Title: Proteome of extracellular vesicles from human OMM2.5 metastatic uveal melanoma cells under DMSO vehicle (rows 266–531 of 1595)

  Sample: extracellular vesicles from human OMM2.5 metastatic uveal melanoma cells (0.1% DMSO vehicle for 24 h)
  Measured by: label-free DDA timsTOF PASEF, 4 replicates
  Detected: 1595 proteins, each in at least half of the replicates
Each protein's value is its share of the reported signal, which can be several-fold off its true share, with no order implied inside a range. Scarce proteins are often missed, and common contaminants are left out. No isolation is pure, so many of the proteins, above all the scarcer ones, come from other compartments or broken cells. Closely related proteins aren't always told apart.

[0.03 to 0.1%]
AARS1 (Alanine--tRNA ligase, cytoplasmic): known location: cytoplasm and nucleus; ACLY (ATP-citrate synthase): known location: cytoplasm and cytosol; ACP5 (Tartrate-resistant acid phosphatase type 5): known location: lysosome; ACTN4 (Alpha-actinin-4): known location: nucleus and cytoplasm; AGRN (Agrin): known location: secreted and extracellular space; AHCY (Adenosylhomocysteinase): known location: cytoplasm and melanosome; ANXA11 (Annexin A11): known location: cytoplasm and melanosome; APEX1 (DNA repair nuclease/redox regulator APEX1): known location: nucleus and nucleolus; ARF6 (ADP-ribosylation factor 6): known location: cytoplasm and cytosol; ARHGEF6 (Rho guanine nucleotide exchange factor 6): known location: cell projection and lamellipodium; ARPC4 (Actin-related protein 2/3 complex subunit 4): known location: cytoplasm and cytoskeleton.
ATP1B1 (Sodium/potassium-transporting ATPase subunit beta-1): known location: cell membrane and apical cell membrane; ATRN (Attractin): known location: cell membrane and secreted; BANF1 (Barrier-to-autointegration factor): known location: nucleus and chromosome; BARGIN/SH3BP1 (Bargin): known location: cell membrane and cytoplasm; BCHE (Cholinesterase): known location: secreted; BIN2 (Bridging integrator 2): known location: cytoplasm and cell projection; BRI3 (Membrane protein BRI3): known location: lysosome and cytoplasm; BSG (Basigin): known location: melanosome and cell membrane; CAD (Multifunctional protein CAD): known location: cytoplasm and nucleus; CALU (Calumenin): known location: endoplasmic reticulum and Golgi; CAND1 (Cullin-associated NEDD8-dissociated protein 1): known location: cytoplasm and nucleus.
CAPG (Macrophage-capping protein): known location: nucleus and cytoplasm; CAPRIN1 (Caprin-1): known location: cytoplasm and cytoplasmic ribonucleoprotein granule; CAPZA1 (F-actin-capping protein subunit alpha-1): known location: cytoplasm and cytoskeleton; CBX5 (Chromobox protein homolog 5): known location: nucleus and chromosome; CCT5 (T-complex protein 1 subunit epsilon): known location: cytoplasm and cytoskeleton; CCT6A (T-complex protein 1 subunit zeta): known location: cytoplasm; CCT8 (T-complex protein 1 subunit theta): known location: cytoplasm and cytoskeleton; CD151 (CD151 antigen): known location: cell membrane; CD99 (CD99 antigen): known location: membrane; CHMP1B (Charged multivesicular body protein 1b): known location: cytoplasm and cytosol; CHMP4A (Charged multivesicular body protein 4a): known location: cytoplasmic vesicle membrane and late endosome membrane.
CIRBP (Cold-inducible RNA-binding protein): known location: nucleus and nucleoplasm; CLCN7 (H(+)/Cl(-) exchange transporter 7): known location: lysosome; CNP (2',3'-cyclic-nucleotide 3'-phosphodiesterase): known location: membrane and melanosome; COX4I1 (Cytochrome c oxidase subunit 4 isoform 1, mitochondrial): known location: mitochondrion; CPNE8 (Copine-8); CPSF6 (Cleavage and polyadenylation specificity factor subunit 6): known location: nucleus and nucleoplasm; CROCC (Rootletin): known location: cytoplasm and cytoskeleton; CS (Citrate synthase, mitochondrial): known location: mitochondrion; CSDE1 (Cold shock domain-containing protein E1): known location: cytoplasm and stress granule; CTSA (Lysosomal protective protein): known location: lysosome; CTSC (Dipeptidyl peptidase 1): known location: lysosome.
DAZAP1 (DAZ-associated protein 1): known location: cytoplasm and nucleus; DBI (Acyl-CoA-binding protein): known location: endoplasmic reticulum and Golgi; DDB1 (DNA damage-binding protein 1): known location: cytoplasm and nucleus; DDX39B (Spliceosome RNA helicase DDX39B): known location: nucleus and cytoplasm; DEK (Protein DEK): known location: nucleus; DHX9 (ATP-dependent RNA helicase A): known location: nucleus and nucleoplasm; DIS3 (Exosome complex exonuclease RRP44): known location: cytoplasm and nucleus; DNAJA2 (DnaJ homolog subfamily A member 2): known location: membrane; DSP (Desmoplakin): known location: cell junction and desmosome; ECH1 (Delta(3,5)-Delta(2,4)-dienoyl-CoA isomerase, mitochondrial): known location: mitochondrion and peroxisome; ECM1 (Extracellular matrix protein 1): known location: secreted and extracellular space.
EDIL3 (EGF-like repeat and discoidin I-like domain-containing protein 3): known location: secreted; EEF1B2 (Elongation factor 1-beta); EEF1D (Elongation factor 1-delta): known location: nucleus; EEF1G (Elongation factor 1-gamma); EIF2S1 (Eukaryotic translation initiation factor 2 subunit 1): known location: cytoplasm and stress granule; EIF4A1 (Eukaryotic initiation factor 4A-I): known location: cytoplasm and perinuclear region; EIF5A/EIF5AL1 (Eukaryotic translation initiation factor 5A-1): known location: cytoplasm and nucleus; ENTPD1 (Ectonucleoside triphosphate diphosphohydrolase 1): known location: membrane and caveola; ERP29 (Endoplasmic reticulum resident protein 29): known location: endoplasmic reticulum and melanosome; ESD (S-formylglutathione hydrolase): known location: cytoplasm and cytoplasmic vesicle; EVA1B (Protein eva-1 homolog B): known location: membrane.
FBL (rRNA 2'-O-methyltransferase fibrillarin): known location: nucleus and nucleolus; FKBP1A (Peptidyl-prolyl cis-trans isomerase FKBP1A): known location: cytoplasm and cytosol; FLNA (Filamin-A): known location: cytoplasm and cell cortex; FLNB (Filamin-B): known location: cytoplasm and cell cortex; FLOT1 (Flotillin-1): known location: cell membrane and endosome; FMC1/LUC7L2 (Protein FMC1 homolog): known location: mitochondrion; FN1 (Fibronectin): known location: secreted and extracellular space; FTH1 (Ferritin heavy chain): known location: cytoplasm and lysosome; GDI2 (Rab GDP dissociation inhibitor beta): known location: cytoplasm and membrane; GFPT1 (Glutamine--fructose-6-phosphate aminotransferase [isomerizing] 1); GJC1 (Gap junction gamma-1 protein): known location: cell membrane and cell junction.
GLB1 (Beta-galactosidase): known location: lysosome and cytoplasm; GNB2 (Guanine nucleotide-binding protein G(I)/G(S)/G(T) subunit beta-2): known location: cytoplasm and perinuclear region; GNG12 (Guanine nucleotide-binding protein G(I)/G(S)/G(O) subunit gamma-12): known location: cell membrane; GNS (N-acetylglucosamine-6-sulfatase): known location: lysosome; GPC1 (Glypican-1): known location: cell membrane and endosome; GPC4 (Glypican-4): known location: cell membrane and secreted; GPI (Glucose-6-phosphate isomerase): known location: cytoplasm and secreted; GPR143 (G-protein coupled receptor 143): known location: melanosome membrane and lysosome; GRN (Progranulin): known location: secreted and lysosome; GSN (Gelsolin): known location: cytoplasm and cytoskeleton; GSS (Glutathione synthetase).
GUSB (Beta-glucuronidase): known location: lysosome; GYG2 (Glycogenin-2): known location: cytoplasm and nucleus; H3-7 (Histone H3-7): known location: nucleus and chromosome; HLA-C (HLA class I histocompatibility antigen, C alpha chain): known location: cell membrane and endoplasmic reticulum; HMGB2 (High mobility group protein B2): known location: nucleus and chromosome; HNRNPA0 (Heterogeneous nuclear ribonucleoprotein A0): known location: nucleus; HNRNPL (Heterogeneous nuclear ribonucleoprotein L): known location: nucleus and nucleoplasm; HNRNPM (Heterogeneous nuclear ribonucleoprotein M): known location: nucleus and nucleolus; HNRNPUL2 (Heterogeneous nuclear ribonucleoprotein U-like protein 2): known location: nucleus; HYOU1 (Hypoxia up-regulated protein 1): known location: endoplasmic reticulum; IGFBP2 (Insulin-like growth factor-binding protein 2): known location: secreted.
IGSF3 (Immunoglobulin superfamily member 3): known location: membrane; ILF3 (Interleukin enhancer-binding factor 3): known location: nucleus and nucleolus; IMPDH2 (Inosine-5'-monophosphate dehydrogenase 2): known location: cytoplasm and nucleus; INPP5D (Phosphatidylinositol 3,4,5-trisphosphate 5-phosphatase 1): known location: cytoplasm and cell membrane; ITGB5 (Integrin beta-5): known location: cell membrane; ITM2A (Integral membrane protein 2A): known location: membrane; ITM2C (Integral membrane protein 2C): known location: lysosome and cell membrane; JUP (Junction plakoglobin): known location: cell junction and adherens junction; KDM1A (Lysine-specific histone demethylase 1A): known location: nucleus and chromosome; KHSRP (Far upstream element-binding protein 2): known location: nucleus and cytoplasm; LAMB2 (Laminin subunit beta-2): known location: secreted and extracellular space.
LAMC1 (Laminin subunit gamma-1): known location: secreted and extracellular space; LAMTOR1 (Ragulator complex protein LAMTOR1): known location: lysosome and late endosome membrane; LAP3 (Cytosol aminopeptidase): known location: cytoplasm; LGALS3BP (Galectin-3-binding protein): known location: secreted and extracellular space; LGALS7 (Galectin-7): known location: cytoplasm and nucleus; LMBRD1 (Lysosomal cobalamin transport escort protein LMBD1): known location: endoplasmic reticulum and lysosome; LMNA (Prelamin-A/C): known location: nucleus and nucleoplasm; LMNB1 (Lamin-B1): known location: nucleus; MAGOHB/MAGOH (Protein mago nashi homolog 2): known location: nucleus; MAN2B1 (Lysosomal alpha-mannosidase): known location: lysosome; MAP4K4 (Mitogen-activated protein kinase kinase kinase kinase 4): known location: cytoplasm.
MCM2 (DNA replication licensing factor MCM2): known location: nucleus and chromosome; MCM3 (DNA replication licensing factor MCM3): known location: nucleus and chromosome; MCM4 (DNA replication licensing factor MCM4): known location: nucleus and chromosome; MCM6 (DNA replication licensing factor MCM6): known location: nucleus and chromosome; MCM7 (DNA replication licensing factor MCM7): known location: nucleus and chromosome; MDH2 (Malate dehydrogenase, mitochondrial): known location: mitochondrion; MINK1 (Misshapen-like kinase 1): known location: cytoplasm and postsynaptic density; MME (Neprilysin): known location: cell membrane; MTHFD1 (C-1-tetrahydrofolate synthase, cytoplasmic): known location: cytoplasm; MTPN (Myotrophin): known location: cytoplasm and nucleus; MVB12B (Multivesicular body subunit 12B): known location: endosome and late endosome membrane.
MYADM (Myeloid-associated differentiation marker): known location: membrane; MYH9 (Myosin-9): known location: cytoplasm and cytoskeleton; MYL6 (Myosin light polypeptide 6); NACA (Nascent polypeptide-associated complex subunit alpha): known location: cytoplasm and nucleus; NAPA (Alpha-soluble NSF attachment protein): known location: cell membrane; NASP (Nuclear autoantigenic sperm protein): known location: cytoplasm and nucleus; NONO (Non-POU domain-containing octamer-binding protein): known location: nucleus and nucleolus; NPC1 (NPC intracellular cholesterol transporter 1): known location: late endosome membrane and lysosome; NRP2 (Neuropilin-2): known location: membrane and secreted; NUDT21 (Cleavage and polyadenylation specificity factor subunit 5): known location: nucleus and cytoplasm; OSTM1 (Osteopetrosis-associated transmembrane protein 1): known location: lysosome.
PABPC1 (Polyadenylate-binding protein 1): known location: cytoplasm and stress granule; PACSIN2 (Protein kinase C and casein kinase substrate in neurons protein 2): known location: cytoplasm and cytoskeleton; PACSIN3 (Protein kinase C and casein kinase substrate in neurons protein 3): known location: cytoplasm and cell membrane; PAK2 (Serine/threonine-protein kinase PAK 2): known location: cytoplasm and nucleus; PCBP2/PCBP3 (Poly(rC)-binding protein 2): known location: nucleus and cytoplasm; PCNA (Proliferating cell nuclear antigen): known location: nucleus; PDIA4 (Protein disulfide-isomerase A4): known location: endoplasmic reticulum and melanosome; PEBP1 (Phosphatidylethanolamine-binding protein 1): known location: cytoplasm; PGAM1 (Phosphoglycerate mutase 1); PGD (6-phosphogluconate dehydrogenase, decarboxylating): known location: cytoplasm; PHB1 (Prohibitin 1): known location: mitochondrion and nucleus.
PHGDH (D-3-phosphoglycerate dehydrogenase); PLD3 (5'-3' exonuclease PLD3): known location: endoplasmic reticulum and lysosome; PPA1 (Inorganic pyrophosphatase): known location: cytoplasm; PRCP (Lysosomal Pro-X carboxypeptidase): known location: lysosome; PRDX3 (Thioredoxin-dependent peroxide reductase, mitochondrial): known location: mitochondrion and cytoplasm; PSMA4 (Proteasome subunit alpha type-4): known location: cytoplasm and nucleus; PSMB3 (Proteasome subunit beta type-3): known location: cytoplasm and nucleus; PSMB7 (Proteasome subunit beta type-7): known location: cytoplasm and nucleus; PSME1 (Proteasome activator complex subunit 1); PUF60 (Poly(U)-binding-splicing factor PUF60): known location: nucleus; RAB10 (Ras-related protein Rab-10): known location: cytoplasmic vesicle membrane and Golgi.
RAB13 (Ras-related protein Rab-13): known location: cell membrane and cytoplasmic vesicle membrane; RAB21 (Ras-related protein Rab-21): known location: endoplasmic reticulum and Golgi; RAB2A/RAB2B (Ras-related protein Rab-2A): known location: endoplasmic reticulum and melanosome; RAB35 (Ras-related protein Rab-35): known location: cell membrane and membrane; RAB5B (Ras-related protein Rab-5B): known location: cell membrane and early endosome membrane; RAN (GTP-binding nuclear protein Ran): known location: nucleus and cytoplasm; RBBP4 (Histone-binding protein RBBP4): known location: nucleus and chromosome; RBM8A (RNA-binding protein 8A): known location: nucleus and cytoplasm; RBMX/RBMXL1 (RNA-binding motif protein, X chromosome): known location: nucleus; RHOG (Rho-related GTP-binding protein RhoG): known location: cell membrane; RNF167 (E3 ubiquitin-protein ligase RNF167): known location: lysosome and endosome membrane.
RPL13 (Large ribosomal subunit protein eL13): known location: cytoplasm; RPL15 (Large ribosomal subunit protein eL15): known location: cytoplasm; RPL18A (Large ribosomal subunit protein eL20): known location: cytoplasm; RPL19 (Large ribosomal subunit protein eL19): known location: cytoplasm; RPL21 (Large ribosomal subunit protein eL21): known location: cytoplasm and cytosol; RPL23 (Large ribosomal subunit protein uL14): known location: cytoplasm; RPL23A (Large ribosomal subunit protein uL23): known location: cytoplasm and nucleus; RPL27A (Large ribosomal subunit protein uL15): known location: cytoplasm; RPL28 (Large ribosomal subunit protein eL28): known location: cytoplasm; RPL29 (Large ribosomal subunit protein eL29): known location: cytoplasm; RPL30 (Large ribosomal subunit protein eL30): known location: cytoplasm.
RPL32 (Large ribosomal subunit protein eL32): known location: cytoplasm; RPL36AL/RPL36A (Ribosomal protein eL42-like): known location: cytoplasm; RPL8 (Large ribosomal subunit protein uL2): known location: cytoplasm; RPL9 (Large ribosomal subunit protein uL6): known location: cytoplasm; RPS10 (Small ribosomal subunit protein eS10): known location: cytoplasm and nucleus; RPS11 (Small ribosomal subunit protein uS17): known location: cytoplasm and nucleus; RPS12 (Small ribosomal subunit protein eS12): known location: cytoplasm and nucleus; RPS14 (Small ribosomal subunit protein uS11): known location: cytoplasm and nucleus; RPS15 (Small ribosomal subunit protein uS19): known location: cytoplasm; RPS16 (Small ribosomal subunit protein uS9): known location: cytoplasm and nucleus; RPS17 (Small ribosomal subunit protein eS17): known location: cytoplasm and nucleus.
RPS18 (Small ribosomal subunit protein uS13): known location: cytoplasm; RPS19 (Small ribosomal subunit protein eS19): known location: cytoplasm and nucleus; RPS23 (Small ribosomal subunit protein uS12): known location: cytoplasm and cytosol; RPS25 (Small ribosomal subunit protein eS25): known location: cytoplasm; RPS27 (Small ribosomal subunit protein eS27): known location: cytoplasm and nucleus; RPS4X (Small ribosomal subunit protein eS4, X isoform): known location: cytoplasm and nucleus; RPS5 (Small ribosomal subunit protein uS7): known location: cytoplasm and nucleus; RPS6 (Small ribosomal subunit protein eS6): known location: cytoplasm and nucleus; S100A10 (Protein S100-A10); SDC4 (Syndecan-4): known location: membrane and secreted; SEPTIN2 (Septin-2): known location: cytoplasm and cytoskeleton.
SERINC3 (Serine incorporator 3): known location: cell membrane and Golgi; SERINC5 (Serine incorporator 5): known location: cell membrane and cytoplasm; SET/SETSIP (Protein SET): known location: cytoplasm and cytosol; SF3B4 (Splicing factor 3B subunit 4): known location: nucleus; SHMT2 (Serine hydroxymethyltransferase, mitochondrial): known location: mitochondrion and cytoplasm; SKP1 (S-phase kinase-associated protein 1); SLC16A6 (Monocarboxylate transporter 7): known location: basolateral cell membrane; SLC1A4 (Neutral amino acid transporter A): known location: membrane and melanosome; SLC25A5 (ADP/ATP translocase 2): known location: mitochondrion and membrane; SLC2A1 (Solute carrier family 2, facilitated glucose transporter member 1): known location: cell membrane and melanosome; SLC35F6 (Solute carrier family 35 member F6): known location: mitochondrion and lysosome.
SLC7A5 (Large neutral amino acids transporter small subunit 1): known location: apical cell membrane and cell membrane; SNRPC (U1 small nuclear ribonucleoprotein C): known location: nucleus; SNRPD3 (Small nuclear ribonucleoprotein Sm D3): known location: cytoplasm and cytosol; SNRPE (Small nuclear ribonucleoprotein E): known location: cytoplasm and cytosol; SNRPGP15 (Putative small nuclear ribonucleoprotein G-like protein 15): known location: nucleus; SPNS1 (Protein spinster homolog 1): known location: lysosome and mitochondrion; SRRT (Serrate RNA effector molecule homolog): known location: nucleus and nucleoplasm; STIP1 (Stress-induced-phosphoprotein 1): known location: cytoplasm and nucleus; SYNCRIP (Heterogeneous nuclear ribonucleoprotein Q): known location: cytoplasm and microsome; TCP1 (T-complex protein 1 subunit alpha): known location: cytoplasm and cytosol; TMED10 (Transmembrane emp24 domain-containing protein 10): known location: endoplasmic reticulum and Golgi.
TMEM106B (Transmembrane protein 106B): known location: late endosome membrane and lysosome; TMEM59 (Transmembrane protein 59): known location: late endosome membrane and lysosome; TMPO (Lamina-associated polypeptide 2, isoforms beta/gamma): known location: nucleus and cytoplasm; TMSB10 (Thymosin beta-10): known location: cytoplasm and cytoskeleton; TMSB4X (Thymosin beta-4): known location: cytoplasm and cytoskeleton; TOLLIP (Toll-interacting protein): known location: cytoplasm and endosome; TOM1 (Target of Myb1 membrane trafficking protein): known location: cytoplasm and endosome membrane; TPM3 (Tropomyosin alpha-3 chain): known location: cytoplasm and cytoskeleton; TPR (Nucleoprotein TPR): known location: nucleus and nuclear pore complex; TRIM28 (Transcription intermediary factor 1-beta): known location: nucleus; TSPAN9 (Tetraspanin-9): known location: membrane.
TUBA1C (Tubulin alpha-1C chain): known location: cytoplasm and cytoskeleton; TXN (Thioredoxin): known location: nucleus and cytoplasm; U2AF2 (Splicing factor U2AF 65 kDa subunit): known location: nucleus; UBE2D2/UBE2D3/UBE2D4/… (Ubiquitin-conjugating enzyme E2 D2); UBE2N/UBE2NL (Ubiquitin-conjugating enzyme E2 N): known location: nucleus and cytoplasm; VAMP3 (Vesicle-associated membrane protein 3): known location: early endosome membrane and recycling endosome membrane; VDAC1 (Non-selective voltage-gated ion channel VDAC1): known location: mitochondrion and cell membrane; VGF (Neurosecretory protein VGF): known location: secreted and cytoplasmic vesicle; VPS4A (Vacuolar protein sorting-associated protein 4A): known location: late endosome membrane and midbody; VTA1 (Vacuolar protein sorting-associated protein VTA1 homolog): known location: cytoplasm and endosome membrane; WDR1 (WD repeat-containing protein 1): known location: cytoplasm and cytoskeleton.
XPO1 (Exportin-1): known location: cytoplasm and nucleus; XRCC6 (X-ray repair cross-complementing protein 6): known location: nucleus and chromosome; YWHAG (14-3-3 protein gamma): known location: cytoplasm and cytosol; YWHAQ (14-3-3 protein theta): known location: cytoplasm.

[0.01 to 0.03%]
CAPZB (F-actin-capping protein subunit beta): known location: cytoplasm and cytoskeleton; CCT7 (T-complex protein 1 subunit eta): known location: cytoplasm; GART (Trifunctional purine biosynthetic protein adenosine-3); MYO1C (Unconventional myosin-Ic): known location: cytoplasm and nucleus; RAP1A (Ras-related protein Rap-1A): known location: cell membrane and cytoplasm; RPL24 (Large ribosomal subunit protein eL24): known location: cytoplasm; RPS9 (Small ribosomal subunit protein uS4): known location: cytoplasm and nucleus; SNRPD1 (Small nuclear ribonucleoprotein Sm D1): known location: cytoplasm and cytosol; TUBB8 (Tubulin beta-8 chain): known location: cytoplasm and cytoskeleton.